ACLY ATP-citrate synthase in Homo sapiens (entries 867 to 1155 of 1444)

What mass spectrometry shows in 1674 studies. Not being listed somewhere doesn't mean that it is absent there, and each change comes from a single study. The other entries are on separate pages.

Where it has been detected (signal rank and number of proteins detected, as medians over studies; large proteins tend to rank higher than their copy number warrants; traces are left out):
• MCF7-TR cells; no. 790 of 1300 (1 study)
• HSC-6 cells; no. 1300 of 3200 (1 study)
• adipocytes; no. 1400 of 3700 (2 studies, 22 to 2800)
• left ventricle; no. 1600 of 5000 (5 studies, 1500 to 2200)
• SCC-25 cells; no. 1400 of 3300 (1 study)
• colorectal adenoma; no. 1700 of 5200 (2 studies, 1400 to 2100)
• anus; no. 1200 of 2600 (1 study)
• gastric tumor stroma; no. 950 of 1500 (1 study)
• ocular surface; no. 970 of 1600 (1 study)
• dermis; no. 1300 of 2500 (2 studies, 1100 to 1400)
• SaOS-2 cells; no. 1900 of 5400 (2 studies, 320 to 3400)
• urine; no. 1200 of 2300 (1 study)
• mature scar; no. 970 of 1400 (1 study)
• lymph node; no. 1200 of 2000 (1 study)
• thyroid; no. 1200 of 2000 (2 studies, 980 to 1500)
• intracellular in epithelial cells (Pseudomonas aeruginosa with Homo sapiens); no. 1800 of 4200 (1 study)
• skeletal muscle; no. 1900 of 4700 (3 studies, 1200 to 1900)
• rectal cancer; no. 1800 of 4000 (1 study)
• seminal vesicle; no. 1200 of 1800 (1 study)
• bile duct; no. 2000 of 4600 (1 study)
• differentiated neurons; no. 1700 of 3200 (1 study)
• right atrial appendage; no. 1900 of 3900 (1 study)
• muscle-tendon tissue; no. 1700 of 3000 (1 study)
• right ventricle myocardium; no. 1600 of 2600 (1 study)
• left ventricle myocardium; no. 1700 of 2700 (1 study)
• interventricular septum; no. 2600 of 5400 (1 study)
• myocardium; no. 1900 of 2800 (1 study)
• heart; no. 2500 of 4300 (2 studies, 2100 to 2800)

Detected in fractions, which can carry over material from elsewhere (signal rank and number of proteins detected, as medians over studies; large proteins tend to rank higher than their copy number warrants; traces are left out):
• fibroblasts, cytosol (Homo sapiens with Murine respirovirus); no. 31 of 5900 (1 study)
• fibroblasts, cytosol; no. 33 of 6100 (1 study)
• HIPEC cells, extracellular vesicles (Homo sapiens with Human betaherpesvirus 5); no. 23 of 2300 (1 study)
• breast cancer bone metastatic cells, Dact1 condensates; no. 17 of 1100 (1 study)
• HEK293 cells, soluble fraction; no. 49 of 4300 (1 study)
• K562 cells, NP-40-soluble fraction; no. 56 of 5400 (1 study)
• HEK293T cells, gel filtration complex fractions; no. 30 of 1500 (1 study)
• MIHA cells, extracellular vesicles; no. 33 of 1800 (1 study)
• Huh7 cells, cytoplasm; no. 61 of 5700 (1 study)
• iPSC-derived cortical neurons, insoluble fraction; no. 47 of 3200 (1 study)
• 3D bone model, culture medium; no. 42 of 2300 (1 study)
• MOLM-14 cells, extracellular vesicles; no. 48 of 2800 (1 study)
• MDA-MB-231 cells, sheddome supernatant; no. 42 of 2100 (1 study)
• T24 cells, extracellular matrix; no. 29 of 880 (1 study)
• H522 cells, culture medium; no. 35 of 1300 (1 study)
• DiFi cells, extracellular nanoparticles; no. 36 of 1300 (1 study)
• C-33 A cells, cytoplasm; no. 48 of 2300 (1 study)
• Expi293F cells, extracellular vesicles; no. 55 of 2900 (1 study)
• MT-2 cells, culture medium (Homo sapiens with human T-lymphotropic virus 1); no. 30 of 830 (1 study)
• LNCaP cells, extracellular vesicles; no. 65 of 3800 (1 study)
• lung cancer cell lines, culture medium; no. 70 of 4100 (1 study)
• HIPEC cells, extracellular vesicles; no. 58 of 2200 (1 study)
• Jurkat cells, extracellular vesicles; no. 68 of 3100 (2 studies, 64 to 73)
• HEK293 cells, cytosol; no. 60 of 2200 (2 studies, 40 to 79)
• SUIT-2 cells, culture medium; no. 56 of 1900 (1 study)
• breast fibroblasts, extracellular vesicles; no. 44 of 1100 (1 study)
• HCT116 cells, cytoplasm; no. 72 of 3000 (2 studies, 33 to 110)
• A549 cells, culture medium; no. 71 of 2900 (2 studies, 37 to 100)
• Huh7 cells, culture medium; no. 55 of 1400 (1 study)
• HEK293T cells, microsomes; no. 120 of 6400 (1 study)
• MOLM-13 cells, mitochondria; no. 68 of 2100 (1 study)
• MDA-MB-231 cells, culture medium; no. 79 of 2700 (3 studies, 42 to 260)
• RL95-2 cells, extracellular vesicles; no. 58 of 1400 (1 study)
• colorectal cancer cell lines, culture medium; no. 100 of 4100 (1 study)
• MDA-MB-468 cells, culture medium; no. 79 of 2400 (1 study)
• pancreatic cancer cell lines, culture medium; no. 88 of 2900 (2 studies, 52 to 120)
• HEK293F cells, cytosol; no. 87 of 2900 (1 study)
• H1703 cells, culture medium; no. 55 of 1100 (1 study)
• trophectoderm stem cells, cell surface; no. 54 of 1000 (1 study)
• MEG-01 cells, secretome; no. 84 of 2300 (1 study)
• cancer-associated fibroblasts, culture medium; no. 110 of 4100 (1 study)
• NCI-H2081 cells, culture medium; no. 67 of 1400 (1 study)
• endothelial cells, soluble fraction; no. 41 of 530 (1 study)
• HEK293T cells, FUS droplets; no. 88 of 2400 (1 study)
• JEG-3 cells, extracellular vesicles (Homo sapiens with Zika virus); no. 75 of 1600 (1 study)
• angular gyrus, sarkosyl-insoluble fraction; no. 160 of 7500 (1 study)
• MHCC97L cells, extracellular vesicles; no. 72 of 1500 (1 study)
• primary NK cells, extracellular vesicles; no. 82 of 1700 (1 study)
• pancreatic stellate cells, culture medium; no. 91 of 2100 (1 study)
• HEK293F cells, cytoplasm; no. 150 of 5700 (1 study)
• MDA-MB-231 cells, exosomes; no. 47 of 530 (1 study)
• trophectoderm stem cells, nanovesicles; no. 93 of 2100 (1 study)
• fetal cortex cerebroids, insoluble extracellular matrix fraction; no. 100 of 2500 (1 study)
• LS1034 cells, culture medium; no. 160 of 5700 (1 study)
• trophectoderm stem cells, extracellular vesicles; no. 100 of 2300 (1 study)
• brain microvascular endothelial cells, culture medium; no. 88 of 1700 (1 study)
• red blood cells, membranes; no. 61 of 770 (2 studies, 28 to 94)
• MHCCLM3 cells, extracellular vesicles; no. 85 of 1500 (1 study)
• pancreatic cancer cell lines, cell surface; no. 130 of 3600 (1 study)
• MIA PaCa-2 cells, membranes; no. 110 of 2300 (1 study)
• HEK293T cells, extracellular vesicles; no. 110 of 2300 (4 studies, 54 to 330)
• HT-1197 cells, amyloid fraction; no. 89 of 1500 (1 study)
• MDA-MB-231 cells, cell surface; no. 51 of 450 (1 study)
• LN-308 cells, culture medium; no. 81 of 1100 (1 study)
• glioblastoma cells, culture medium; no. 120 of 2300 (2 studies, 71 to 170)
• spinal cord, synaptoneurosomes; no. 190 of 5500 (1 study)
• HNSCC cell lines, culture medium; no. 140 of 3000 (1 study)
• seminal plasma, extracellular vesicles; no. 120 of 2200 (1 study)
• adipocytes, mitochondria; no. 120 of 2000 (1 study)
• lung microvascular endothelial cells, culture medium; no. 45 of 300 (1 study)
• virions (Human betaherpesvirus 5 with Homo sapiens); no. 130 of 2300 (2 studies, 85 to 170)
• myotubes, culture medium; no. 130 of 2500 (1 study)
• HPDE cells, culture medium; no. 120 of 2000 (1 study)
• A549 cells, cytosol; no. 41 of 240 (1 study)
• H2228 cells, culture medium; no. 97 of 1300 (1 study)
• IMR-90 cells, insoluble fraction; no. 230 of 7300 (1 study)
• RT4 cells, amyloid fraction; no. 100 of 1300 (1 study)
• K562 cells, lysosomal insoluble fraction; no. 170 of 3600 (1 study)
• A549 cells, cytosol (Homo sapiens with Influenza A virus); no. 44 of 240 (1 study)
• JEG-3 cells, extracellular vesicles; no. 120 of 1600 (1 study)
• MIA PaCa-2 cells, soluble fraction; no. 130 of 2000 (1 study)
• brain microvascular endothelial cells, extracellular vesicles; no. 110 of 1500 (3 studies, 87 to 160)
• angular gyrus, Sarkosyl-soluble fraction; no. 180 of 4000 (1 study)
• PLB-985 cells, extracellular vesicles; no. 110 of 1500 (1 study)
• engineered vascular tissue, soluble extract; no. 260 of 8100 (1 study)
• PLB-985 cells, extracellular vesicles (Homo sapiens with Aspergillus fumigatus); no. 120 of 1500 (1 study)
• cerebral cortex, synaptoneurosomes; no. 220 of 5400 (1 study)
• UM-UC-3 cells, extracellular matrix; no. 76 of 650 (1 study)
• LoVo cells, extracellular vesicles; no. 130 of 2000 (1 study)
• HEK293 cells, culture medium; no. 130 of 1900 (2 studies, 83 to 180)
• HCC4018 cells, culture medium; no. 120 of 1500 (1 study)
• NCI-H358 cells in decellularized lung scaffold, extracellular matrix extract (Homo sapiens with Rattus norvegicus); no. 170 of 3000 (1 study)
• IGR37 cells, insoluble secretome fraction; no. 66 of 420 (1 study)
• HBEC3-KT cells, culture medium; no. 69 of 460 (1 study)
• hemodialysis filter membrane eluate, eluate; no. 110 of 1000 (1 study)
• BEAS-2B cells, cytoplasm; no. 200 of 3800 (1 study)
• MCF-7 cells, extracellular vesicles; no. 150 of 2000 (4 studies, 66 to 350)
• foreskin fibroblasts, cytoplasm; no. 250 of 5900 (1 study)
• brain microvascular endothelial cells, extracellular vesicles (Homo sapiens with Escherichia coli); no. 120 of 1200 (1 study)
• PNT2 cells, membranes; no. 180 of 3000 (1 study)
• breast adipose tissue, extracellular vesicles; no. 160 of 2300 (1 study)
• naive pluripotent stem cells, chromatin; no. 260 of 5600 (1 study)
• SK-BR-3 cells, membranes; no. 170 of 2500 (1 study)
• H1975 cells, culture medium; no. 100 of 920 (2 studies, 86 to 120)
• metastatic melanoma tissue, extracellular vesicles; no. 270 of 6000 (1 study)
• fibroblasts, nucleus (Homo sapiens with Murine respirovirus); no. 290 of 6600 (1 study)
• engineered vascular tissue, ECM-enriched extract (guanidine); no. 310 of 7800 (1 study)
• K562 cells, extracellular vesicles; no. 150 of 1700 (2 studies, 95 to 200)
• PANC-1 cells, extracellular vesicles; no. 180 of 2500 (1 study)
• IMR-90 cells, soluble fraction; no. 310 of 7100 (1 study)
• vascular smooth muscle cells, extracellular vesicles; no. 180 of 2300 (2 studies, 120 to 240)
• KM12L4a cells, culture medium; no. 200 of 2700 (1 study)
• THP-1 cells, culture medium; no. 170 of 2000 (1 study)
• fibroblasts, nucleus; no. 310 of 6600 (1 study)
• fetal cortex cerebroids, cellular CHAPS-soluble fraction; no. 200 of 2700 (1 study)
• HEK293T cells, culture medium; no. 150 of 1600 (1 study)
• HF-TERT fibroblasts, cell surface (Homo sapiens with human cytomegalovirus); no. 160 of 1700 (1 study)
• HCT116 cells, culture medium; no. 190 of 2400 (2 studies, 110 to 260)
• neutrophils, cytosol; no. 150 of 1500 (1 study)
• pancreatic ductal adenocarcinoma cells, secretome; no. 220 of 3100 (1 study)
• kidney organoids, extracellular matrix; no. 240 of 3500 (1 study)
• keratinocytes, culture medium; no. 170 of 1600 (1 study)
• red blood cells, membrane vesicles; no. 83 of 410 (1 study)
• HCT116 cells, nucleus; no. 240 of 3500 (3 studies, 78 to 940)
• ASC52telo cells, extracellular vesicles; no. 250 of 3700 (1 study)
• U937 cells, culture medium; no. 190 of 2100 (1 study)
• pancreatic cancer cell lines, nucleus; no. 220 of 2800 (1 study)
• SW480 cells, culture medium; no. 250 of 3700 (2 studies, 220 to 290)
• L363 cells, cell surface; no. 230 of 3000 (1 study)
• RKO cells, culture medium; no. 200 of 2200 (1 study)
• SW1573 cells, culture medium; no. 130 of 970 (1 study)
• 16HBE14o- cells, extracellular vesicles; no. 120 of 830 (1 study)
• blood, depleted of abundant proteins; no. 120 of 710 (1 study)
• HCT116 cells, extracellular vesicles; no. 150 of 1200 (2 studies, 120 to 180)
• LAPC-4 cells, extracellular vesicles; no. 320 of 5600 (1 study)
• adipose-derived mesenchymal stromal cells, culture medium; no. 270 of 3700 (2 studies, 180 to 360)
• SW480 cells, extracellular vesicles; no. 180 of 1600 (2 studies, 150 to 210)
• kidney organoids, cellular fraction; no. 290 of 4100 (1 study)
• cancer-associated myofibroblasts, culture medium; no. 140 of 1000 (1 study)
• pancreatic cancer stem cells, culture medium; no. 170 of 1400 (1 study)
• fibroblasts, organelles (Homo sapiens with Murine respirovirus); no. 370 of 6700 (1 study)
• LoVo cells, culture medium; no. 220 of 2100 (1 study)
• KBM-7 cells, chromatin; no. 270 of 3200 (1 study)
• PC-3 cells, extracellular vesicles; no. 230 of 2300 (2 studies, 210 to 250)
• BLaER1 cells, chromatin; no. 340 of 4800 (1 study)
• Caco-2 cells, culture medium; no. 220 of 2100 (2 studies, 200 to 250)
• fibroblasts, organelles; no. 400 of 6700 (1 study)
• hTERT-RPE1 cells, culture medium; no. 110 of 540 (1 study)
• MDA-MB-231 cells, extracellular vesicles; no. 210 of 1800 (6 studies, 78 to 410)
• KE-37 cells, centrosomes; no. 270 of 3000 (1 study)
• H3255 cells, culture medium; no. 150 of 840 (1 study)
• AC16 cells, extracellular vesicles; no. 230 of 2000 (1 study)
• MDA-MB-231 cells, cytosol; no. 340 of 4200 (1 study)
• HUVEC, culture medium; no. 290 of 3100 (1 study)
• pancreatic cancer cells, culture medium; no. 190 of 1300 (1 study)
• HBEC34-KT cells, culture medium; no. 190 of 1400 (1 study)
• HEK293T cells, polyG inclusions; no. 120 of 520 (1 study)
• fetal cortex cerebroids, soluble ECM fraction; no. 280 of 2800 (1 study)
• HCT116 cells, membranes; no. 290 of 3100 (2 studies, 140 to 440)
• H1650 cells, culture medium; no. 140 of 730 (1 study)
• HL-60 cells, nucleus; no. 190 of 1300 (1 study)
• COLO 205 cells, extracellular vesicles; no. 240 of 2100 (1 study)
• virions (Zaire ebolavirus with Homo sapiens); no. 310 of 3300 (1 study)
• Jurkat cells, SMA-resistant membranes; no. 210 of 1500 (1 study)
• SiHa cells, cytoplasm; no. 250 of 2200 (1 study)
• HT-29 cells, culture medium; no. 260 of 2200 (1 study)
• white matter, extracellular vesicles; no. 330 of 3500 (1 study)
• plasma cells, cell surface; no. 330 of 3500 (1 study)
• COLO 205 cells, culture medium; no. 270 of 2200 (1 study)
• endothelial cells, extracellular vesicles; no. 190 of 1100 (1 study)
• keratinocytes, integrin adhesion complexes; no. 220 of 1500 (1 study)
• KG-1a cells, SMA-resistant membranes; no. 290 of 2700 (1 study)
• H1299 cells, nuclear inclusions; no. 330 of 3300 (1 study)
• adipocytes, culture medium; no. 230 of 1600 (1 study)
• apoptotic bodies, extracellular vesicles; no. 280 of 2200 (1 study)
• A549 cells, early endosomes (Homo sapiens with Influenza A virus); no. 520 of 7400 (1 study)
• HT-29 cells, extracellular vesicles; no. 290 of 2300 (1 study)
• substantia nigra pars compacta, neuromelanin granules; no. 210 of 1200 (1 study)
• dental pulp stem cells, culture medium; no. 290 of 2300 (1 study)
• mesenchymal stromal cells, extracellular vesicles; no. 290 of 2200 (1 study)
• iPSC-derived cardiac fibroblast matrix, decellularized extracellular matrix; no. 470 of 5700 (1 study)
• iPSC-derived astrocytes, extracellular vesicles (Homo sapiens with JC polyomavirus); no. 380 of 3600 (1 study)
• THP-1 macrophages, culture medium; no. 220 of 1200 (1 study)
• fibroblasts, culture medium; no. 200 of 970 (2 studies, 180 to 220)
• A549 cells, late endosomes (Homo sapiens with Influenza A virus); no. 550 of 7200 (1 study)
• MIA PaCa-2 cells, culture medium; no. 330 of 2600 (2 studies, 310 to 340)
• CD4+ T cells, extracellular vesicles; no. 210 of 1000 (1 study)
• skin fibroblasts, extracellular vesicles; no. 150 of 520 (1 study)
• stem cells from human exfoliated deciduous teeth, culture medium; no. 310 of 2100 (1 study)
• NGP cells, plasma membrane; no. 500 of 5500 (1 study)
• RPMI 8226 cells, cell surface; no. 360 of 2900 (2 studies, 170 to 560)
• HCC4006 cells, culture medium; no. 200 of 850 (1 study)
• A431 cells, culture medium; no. 230 of 1100 (1 study)
• T128 cells, cell surface; no. 360 of 2800 (1 study)
• SU-DHL-5 cells, chromatin; no. 400 of 3400 (1 study)
• platelets, secretome; no. 300 of 1900 (1 study)
• BxPC-3 cells, extracellular vesicles (Homo sapiens with Rattus norvegicus); no. 220 of 960 (1 study)
• OVCAR-8 cells, cell surface; no. 260 of 1300 (1 study)
• colorectal cancer organoids, culture medium; no. 430 of 3700 (1 study)
• HEK293T cells, lysosomes; no. 380 of 2700 (1 study)
• brain microvessels, microvessels; no. 290 of 1600 (1 study)
• HS-5 cells, culture medium; no. 320 of 1900 (1 study)
• Caco-2 cells, extracellular vesicles; no. 300 of 1700 (1 study)
• PANC-1 cells, culture medium; no. 340 of 2200 (2 studies, 330 to 360)
• breast cancer cell lines, culture medium; no. 280 of 1500 (1 study)
• 1411H cells, culture medium; no. 230 of 990 (1 study)
• bone marrow, extracellular vesicles; no. 230 of 950 (1 study)
• H1299 cells, extracellular vesicles; no. 190 of 640 (1 study)
• BEAS-2B cells, nucleus; no. 450 of 3600 (1 study)
• HEK293F cells, sucrose cushion pellet; no. 340 of 2000 (1 study)
• HaCaT cells, culture medium; no. 250 of 1100 (1 study)
• retina, extracellular vesicles; no. 270 of 1300 (1 study)
• iPSC-derived astrocytes, extracellular vesicles; no. 460 of 3600 (1 study)
• retina, RIPA buffer extract; no. 520 of 4600 (1 study)
• umbilical vein endothelial cells, mitochondria (Homo sapiens with Acinetobacter baumannii); no. 400 of 2600 (1 study)
• placenta, extracellular matrix; no. 260 of 1100 (1 study)
• HCC4011 cells, culture medium; no. 230 of 850 (1 study)
• neuroblastoma tumoroids, culture medium; no. 280 of 1200 (1 study)
• DOK cells, migrasomes; no. 380 of 2300 (1 study)
• U2OS cells, nucleus; no. 440 of 3100 (1 study)
• placental mesenchymal stromal cells, extracellular vesicles; no. 240 of 880 (1 study)
• RPE1 cells, DNA-protein cross-links; no. 390 of 2200 (1 study)
• N/TERT keratinocytes, cell surface; no. 440 of 2800 (1 study)
• NCI-H358 tumoroids, extracellular matrix extract; no. 420 of 2500 (1 study)
• 16HBE14o- cells, microvesicles; no. 520 of 3800 (1 study)
• RPE1 cells, chromatin; no. 580 of 4600 (1 study)
• HL-60 cells, SMA-resistant membranes; no. 320 of 1400 (1 study)
• blood plasma, extracellular vesicles; no. 270 of 950 (3 studies, 120 to 570)
• SK-N-BE(2)-C cells, plasma membrane; no. 630 of 4900 (1 study)
• SH-SY5Y cells, mitochondria; no. 500 of 3000 (1 study)
• HUVEC, extracellular matrix deposit; no. 390 of 1700 (1 study)
• saliva, extracellular vesicles; no. 320 of 1100 (1 study)
• fibroblasts, mitochondria-enriched membranes; no. 540 of 3100 (1 study)
• HFFF-TERT fibroblasts, cell surface; no. 420 of 1900 (2 studies, 320 to 530)
• AMO-1 cells, cell surface; no. 500 of 2600 (3 studies, 270 to 850)
• OMM2.5 cells, extracellular vesicles; no. 400 of 1600 (1 study)
• 16HBE14o- cells, microvesicles (Homo sapiens with Mycobacteroides abscessus); no. 680 of 4500 (1 study)
• bone marrow mesenchymal stromal cells, culture medium; no. 440 of 1900 (1 study)
• SK-OV-3 cells, extracellular vesicles; no. 340 of 1200 (1 study)
• AsPC-1 cells, culture medium; no. 370 of 1300 (1 study)
• HEK293F cells, microsomes; no. 600 of 3500 (1 study)
• AGS cells, extracellular vesicles (Homo sapiens with Helicobacter pylori); no. 410 of 1600 (1 study)
• blood plasma, depleted of abundant proteins; no. 480 of 2200 (3 studies, 110 to 750)
• induced pluripotent stem cells, culture medium; no. 410 of 1600 (1 study)
• HEK293 cells, nucleoplasm; no. 640 of 3700 (2 studies, 470 to 800)
• AGS cells, extracellular vesicles; no. 400 of 1400 (1 study)
• bronchial epithelial cells, mucus; no. 660 of 4000 (1 study)
• C91/PL cells, virions (Homo sapiens with Human T-lymphotropic virus 1); no. 490 of 2100 (1 study)
• umbilical vein endothelial cells, mitochondria; no. 580 of 2900 (1 study)
• Ewing sarcoma xenograft tumors, plasma membrane (Homo sapiens with Mus musculus); no. 470 of 1800 (1 study)
• appendix, lysosome-enriched fraction; no. 520 of 2100 (1 study)
• BJ fibroblasts, protein aggregates; no. 440 of 1500 (1 study)
• NLF cells, plasma membrane; no. 770 of 4300 (1 study)
• MCF10A cells, extracellular vesicles; no. 530 of 2100 (1 study)
• Man-13 embryonic stem cells, culture medium; no. 570 of 2300 (1 study)
• U2OS cells, mitochondrial membranes; no. 720 of 3600 (1 study)
• nasal epithelial cells, mucus; no. 760 of 4000 (1 study)
• HEK293F cells, nucleus; no. 880 of 5100 (1 study)
• MDA-MB-231 cells, nucleus; no. 830 of 4600 (1 study)
• HCT116 cells, mitochondria; no. 640 of 2700 (1 study)
• NB-EBC1 cells, plasma membrane; no. 870 of 5000 (1 study)